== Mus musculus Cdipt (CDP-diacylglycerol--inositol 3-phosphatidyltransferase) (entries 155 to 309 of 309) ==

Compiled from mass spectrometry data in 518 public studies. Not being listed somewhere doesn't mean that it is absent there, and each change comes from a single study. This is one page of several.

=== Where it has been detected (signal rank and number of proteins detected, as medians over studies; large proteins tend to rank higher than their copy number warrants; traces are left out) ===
* T-cell blasts: #2000 of 4100 (1 study)
* BV-2 cells: #2600 of 7100 (2 studies, 2300 to 3000)
* striatum: #2200 of 5100 (7 studies, 920 to 3100)
* distal colon: #2400 of 6000 (1 study)
* podocytes: #2400 of 5500 (2 studies, 1800 to 2900)
* intestinal organoids: #2300 of 5300 (2 studies, 2200 to 2500)
* Ba/F3 cells: #2200 of 4900 (1 study)
* cancer-associated fibroblasts: #2400 of 5500 (1 study)
* neuroblastoma tumor: #3000 of 8200 (2 studies, 2000 to 4000)
* muscle stem cells: #2500 of 5900 (2 studies, 2100 to 2900)
* osteoclasts: #2000 of 3500 (1 study)
* gastruloids: #2400 of 5000 (1 study)
* pericytes: #2400 of 5000 (1 study)
* lymph node fibroblastic reticular cells: #1800 of 2800 (1 study)
* lung tumor: #2400 of 5000 (2 studies, 1800 to 3000)
* natural killer cells: #2400 of 4600 (1 study)
* cardiomyocytes: #2600 of 5800 (2 studies, 1200 to 4100)
* heart left ventricle: #2100 of 3600 (2 studies, 920 to 3300)
* primary myoblasts: #2500 of 5000 (2 studies, 2300 to 2700)
* T cells: #2800 of 6100 (3 studies, 1800 to 2900)
* LM3 cells: #2700 of 5800 (1 study)
* testis: #2900 of 6600 (6 studies, 1600 to 4800)
* colon epithelial cells: #2500 of 4700 (4 studies, 1100 to 4300)
* CLU177 cells: #2300 of 4100 (1 study)
* dentate gyrus: #2500 of 4700 (1 study)
* submandibular gland: #2300 of 3900 (1 study)
* marginal zone B cells: #2600 of 4900 (1 study)
* splenic marginal zone B cells: #2600 of 4900 (1 study)
* embryonic stem cells: #2800 of 5600 (13 studies, middle half 2600 to 3400)
* liver endothelial cells: #2400 of 4100 (1 study)
* Th2 cells: #3200 of 7200 (2 studies, 2600 to 3800)
* astrocytes: #3100 of 6800 (2 studies, 2200 to 4000)
* peritoneal mast cells: #2600 of 4700 (1 study)
* glomerulus: #2500 of 4200 (3 studies, 1800 to 3900)
* cortical GFP-negative cells: #2600 of 4700 (1 study)
* somites: #3300 of 7500 (1 study)
* hepatocytes: #2700 of 4900 (4 studies, 820 to 5000)
* bone marrow neutrophils: #2500 of 4000 (3 studies, 2400 to 2500)
* N9 microglia: #3100 of 6300 (1 study)
* pancreatic epithelial cells: #2900 of 5400 (1 study)
* anterior presomitic mesoderm: #3400 of 7500 (1 study)
* lung neutrophils: #2600 of 4000 (2 studies, 2500 to 2600)
* mesangial cells: #2400 of 3500 (1 study)
* sublingual gland: #2500 of 3900 (1 study)
* RAW264.7 cells: #3000 of 5300 (3 studies, 1900 to 3300)
* calvaria: #2900 of 4600 (1 study)
* fibroblasts: #3900 of 7900 (1 study)
* activated splenocytes: #3100 of 5000 (1 study)
* immortalized bone marrow-derived macrophages: #3300 of 5700 (2 studies, 3300 to 3400)
* bone marrow monocytes: #2800 of 4100 (1 study)
* peritoneal exudate cells: #3100 of 4700 (1 study)
* posterior presomitic mesoderm: #3800 of 7400 (1 study)
* Hoxb8 progenitor cells: #3100 of 4800 (1 study)
* mini-oocytes: #3600 of 6000 (1 study)
* embryo head: #4100 of 7400 (1 study)
* colon epithelium (Mus musculus with Citrobacter rodentium): #3900 of 6300 (1 study)
* hippocampal graft (Homo sapiens with Mus musculus): #4400 of 7600 (1 study)
* liver sinusoidal endothelial cells: #4100 of 6500 (1 study)
* Th17 cells: #4000 of 6000 (1 study)
* forearm bone: #4200 of 6400 (1 study)
* lung fibroblasts: #4500 of 7100 (1 study)
* lymph node T cells: #4600 of 7000 (1 study)
* MutuDC cells: #4400 of 6400 (1 study)

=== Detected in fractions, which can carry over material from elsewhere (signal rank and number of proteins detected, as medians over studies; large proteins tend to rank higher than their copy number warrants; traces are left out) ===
* lung, extracellular vesicles: #200 of 2600 (1 study)
* small intestinal epithelial cells, membranes: #310 of 6400 (1 study)
* skeletal muscle, soluble fraction: #270 of 3100 (1 study)
* brain, extracellular vesicles: #250 of 2500 (2 studies)
* mesothelial cells, membranes: #510 of 6000 (1 study)
* brain, mitochondria: #310 of 1900 (1 study)
* bone marrow, membranes: #660 of 8500 (1 study)
* cerebral cortex, synaptosomes: #700 of 8100 (1 study)
* cerebral cortex, cytosol: #920 of 8200 (1 study)
* hepatic stellate cells, membranes: #640 of 3900 (1 study)
* hippocampus, cytosol: #980 of 7800 (1 study)
* adipocytes, extracellular vesicles: #470 of 1800 (1 study)
* cortical neurons, membranes: #500 of 1900 (1 study)
* hippocampus, synaptosomes: #710 of 3100 (3 studies, 410 to 790)
* E0771 LM2 cells, plasma membrane: #820 of 3300 (1 study)
* cortical neuron soma, soma: #1100 of 5800 (1 study)
* liver, cytoplasm: #1500 of 6600 (1 study)
* retina, membranes: #1200 of 4200 (1 study)
* C2C12 cells, cytoplasm: #1700 of 6900 (1 study)
* striatum, synaptosomes: #2000 of 7800 (1 study)
* gonadal white adipocytes, culture medium: #2000 of 6900 (1 study)

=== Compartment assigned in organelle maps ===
* endoplasmic reticulum and golgi apparatus: E14TG2a cells
* endoplasmic reticulum: cortical neurons

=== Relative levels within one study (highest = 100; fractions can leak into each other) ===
* brain 100, kidney 50, liver 47
* lung 100, spleen 37, thymus 28, kidney 22
* cultured microglia 100, microglia 81, BV-2 cells 39
* brain 100, lung 72, stomach 62, spleen 44, down to kidney 13
* dorsal root ganglion 100, dorsal spinal cord 51, sciatic nerve 33, paw skin 22
* fractions of neural stem cells: whole 100, nucleus 84, cytosol 24
* retina 100, cone photoreceptors 39, rod photoreceptors 29
* fractions of 4T1 cells: blebbisomes 100, 2800 g pellet 81, large extracellular vesicles 40, motile vesicles 27, down to small extracellular vesicles 6

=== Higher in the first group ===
* blastocysts from C57BL/6J female x PWK/PhJ male mice, cultured in vitro from 8-cell embryos vs full-grown oocytes of C57BL/6J female mice | blastocyst vs full-grown oocyte | 3.8x (n=2)
* cytoplasmic fraction of bone marrow cells from INR leukemic mice co-cultured with bone marrow endothelial cells | Compound 27 Elovl1 inhibitor (5 days) vs vehicle | 1.7x (n=3)
* sorted CD45-intermediate B220-intermediate IgM-negative pro- and pre-B cell precursors from bone marrow of mice | leukemia with heterozygous mutant IL7R vs control pro/pre-B cells | 1.9x (n=3)
* C2C12 mouse myotubes | sorafenib vs DMSO | 2.2x (n=3)
* cultured mouse cells with wild-type ZNG1 | Beng50 vs untreated, wild-type cells | 2.3x (n=4)
* mouse embryonic fibroblasts and early iPSC colonies during reprogramming with Yamanaka factors | CYLD-deficient vs wild-type, day 3 of reprogramming | 1.7x (n=3)
* mouse embryonic fibroblasts and early iPSC colonies during reprogramming with Yamanaka factors | CYLD-deficient vs wild-type, day 4 of reprogramming | 1.6x (n=3)
* mouse E14Tg2a embryonic stem cells | serum/LIF steady state vs 2iL ground state | 1.6x (n=3)
* mouse E14Tg2a embryonic stem cells | 2iL to serum/LIF for 1 day vs 2iL | 1.7x (n=3)
* mouse EPP2 pancreatic cancer cells with doxycycline-induced Cas9 | Elp3 knockout vs control, both with 50 nM rapamycin | 1.9x (n=5)
* mouse EPP2 pancreatic cancer cells with doxycycline-induced Cas9 | 50 nM rapamycin (40 h) vs DMSO in Ctu1 knockout cells | 1.5x (n=5)
* heart of young mice | cardiac-specific Cox10 knockout vs wild type | 1.5x (n=5)
* hearts of mice | Rbm20-R636Q homozygous (DCM) vs wild type, both given PBS | 1.4x (n=4)
* neutrophils differentiated from mouse Hoxb8 cells for 4 days vs mouse Hoxb8 cell-derived progenitors, before differentiation | day 4 neutrophils vs day 0 progenitors, control cells | 6.3x (n=3)
* liver of mice | CDAHFD vs regular chow | 1.6x (n=6)
* livers of adult female mice after 24 h fasting | hepatocyte Tsc1 knockout with RagA GTP vs wild type | 1.6x (n=4)
* cytoplasmic fraction of livers from 3-month-old C57BL/6 mice | hepatocyte-specific Atg7 knockout vs control | 2.8x
* cytoplasmic fraction of livers from 3-month-old C57BL/6 mice | hepatocyte Atg7 knockout with p62 S351A vs control | 2.3x
* cytoplasmic fraction of livers from 3-month-old C57BL/6 mice | hepatocyte Atg7 knockout with p62 T352A vs control | 2.1x
* cultured primary mouse mast cells | IL-4 and IL-33 vs untreated | 1.6x (n=4)
* cultured primary mouse mast cells | IgE, IL-4 and IL-33 vs untreated | 2.5x (n=4)
* oocytes isolated from mouse ovaries | postnatal day 5 vs day 2 | 1.9x (n=6)
* islets of Langerhans from young adult mice | beta-cell Atg7 knockout vs littermate control | 1.9x (n=3)
* neural retina of mice | AdipoR1 knockout vs wild type | quantified only in AdipoR1 KO retina (n=6)
* sorted male germ cells from mouse testis | zygotene vs leptotene spermatocytes | quantified only in Zygotene (n=3)
* spleen of C57BL/6J mice | 4 weeks vs 1 week of age | 1.6x (n=10)
* testis of six-week-old male C57 mice | NHWD870 (4 mg/kg, 3 weeks) vs untreated | 1.3x (n=3)

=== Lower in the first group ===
* CD19+ B cells sorted from lymph nodes of adult C57BL/6 mice | LPS and IL-4 (24 h) vs naive | 1.5x (n=3)
* B cells purified from lymph nodes of adult C57BL/6 mice | anti-CD40 (40 h) vs naive | 1.9x (n=3)
* B cells purified from lymph nodes of adult C57BL/6 mice | anti-CD40 + IL-4 (40 h) vs naive | 2.5x (n=3)
* B cells purified from lymph nodes of adult C57BL/6 mice | anti-IgM (40 h) vs naive | 3.6x (n=3)
* B cells purified from lymph nodes of adult C57BL/6 mice | anti-IgM + anti-CD40 (40 h) vs naive | 3.4x (n=3); this study has 2 more such comparisons
* CD8+ T cells from wild-type mice | CD3/CD28 stimulation for 48 h vs not stimulated, Foxk1 knockout | 2.5x (n=4)
* EpCAM+ colonic epithelial cells sorted from distal colon of C57BL/6 mice | wild-type C. rodentium-attached cells (6 dpi) vs uninfected | 1.3x (n=3)
* NIH3T3 mouse fibroblast stable clones expressing human Erk1 | day 3 vs day 1 after plating, wild-type Erk1 | 1.8x (n=3)
* superior mesenteric artery of 14-week-old mice | smooth muscle-specific LRP1 knockout vs wild type | 1.8x (n=4)

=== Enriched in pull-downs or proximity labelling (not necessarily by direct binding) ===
* streptavidin pull-downs of biotinylated proteins from isolated cortical blood vessels of adult mice with astrocyte-specific AAV expression | astrocyte TurboID endfoot pull-down vs tdTomato control pull-down, both LPS-injected | 4.4x (n=3)
* Strep-Tactin pull-downs from short-term expanded OT-I CD8+ T cells of mice | CD3ζ-OST pull-down vs untagged control, both stimulated with N4 for 300 s | quantified only in CD3z bait N4 300 s (n=3)
* streptavidin pull-downs of biotinylated proteins from cultured mouse embryonic cortical neurons | Myc-BirA*-TRIM9 deltaRING pull-down vs Myc-BirA* alone | 3x (n=2)
* streptavidin pull-downs of biotin-tetrazine clicked proteins from mouse DC2.4 dendritic cells | 10 µM sterculic acid vs vehicle, no LPS | 2.2x (n=3)
* streptavidin pull-downs of biotin-tetrazine clicked proteins from mouse DC2.4 dendritic cells | 10 µM sterculic acid vs vehicle, both after 100 ng/mL LPS for 24 h | 2x (n=3)
* microcystin-LR bead pull-downs from mouse embryonic fibroblasts | microcystin-LR beads vs empty beads, double knockout cells | 2.2x (n=3)
* anti-FLAG pull-downs from hippocampus of P150 mice | PSD95-FLAG pull-down vs no-FLAG control | quantified only in P150 hippocampus WT (n=3)
* streptavidin pull-downs of mitochondrial proximity-labeled proteins from dissociated kidney cells of healthy C57BL/6 mice | photocatalyst CAT-S labeling vs no-catalyst control | 2.5x (n=3)

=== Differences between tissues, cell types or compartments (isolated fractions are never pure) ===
* extracellular vesicles from mouse 4T1 breast cancer cells | MoVes vs small EVs | 4.8x higher (n=3)
* extracellular vesicles from mouse 4T1 breast cancer cells | MoVes vs large EVs | 1.7x lower (n=3)
* Mus musculus | brain capillary fraction vs whole brain lysate | 2.1x higher (n=4)
* Mus musculus | cTECs vs mTECs | 1.4x lower (n=3)
* Mus musculus | dorsal spinal cord vs dorsal root ganglia | 1.9x lower (n=6)
* FACS-sorted cells from mouse embryonic stem cell-derived gastruloids | GFP-positive vs reporter-negative cells | 1.6x higher (n=3)
* FACS-sorted cells from mouse embryonic stem cell-derived gastruloids | RFP-positive vs reporter-negative cells | 1.7x higher (n=3)
* Mus musculus | kidney vs brain | 2x lower (n=2)
* Mus musculus | kidney vs brain | 1.4x lower (n=2)
* Mus musculus nuclear extract | kidney vs liver, ZT7 | 2.2x lower (n=3)
* Mus musculus nuclear extract | kidney vs liver, ZT10 | 4.7x higher (n=3)
* Mus musculus | liver vs brain | 2.1x lower (n=2)
* Mus musculus | liver vs brain | 1.5x lower (n=2)
* Mus musculus | lung vs kidney | 3.4x higher (n=3)
* Mus musculus | mesangial cells vs endothelial cells | 1.6x lower (n=5)
* mouse neural stem cells | nucleus vs cytosol | 3.3x higher (n=4)
* Mus musculus T-cell blasts | TIS vs parental cell lysate | 4.8x lower (n=3)